**Sus scrofa PGM2L1 (Phosphoglucomutase 2 like 1) [A0A4X1URL4]**

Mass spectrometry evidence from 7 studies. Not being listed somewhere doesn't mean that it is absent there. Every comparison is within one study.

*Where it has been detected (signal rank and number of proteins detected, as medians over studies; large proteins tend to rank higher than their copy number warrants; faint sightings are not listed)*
  oocytes [no. 460 of 1700 (1 study)]
  longissimus dorsi muscle [no. 900 of 5100 (1 study)]
  pituitary gland [no. 1100 of 6400 (1 study)]
  caudate nucleus [no. 1000 of 5100 (1 study)]
  cerebral cortex [no. 1500 of 4600 (1 study)]
  skeletal muscle [no. 1500 of 3000 (1 study)]
  pancreas [no. 2800 of 6900 (1 study)]
  lung [no. 3600 of 6100 (1 study)]

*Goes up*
  6 months vs 0 months old, large-body Lijiang pigs [longissimus dorsi muscle of large-body Lijiang pigs]: 6.7-fold (n=3)
  6 months vs 0 months old, small-body Lijiang pigs [longissimus dorsi muscle of small-body Lijiang pigs]: 11-fold (n=3)

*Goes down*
  Duchenne muscular dystrophy model (DMD exon 52 deletion) vs wild type [skeletal muscle (tibialis cranialis) of 3.5-month-old pigs]: 1.9-fold (n=3)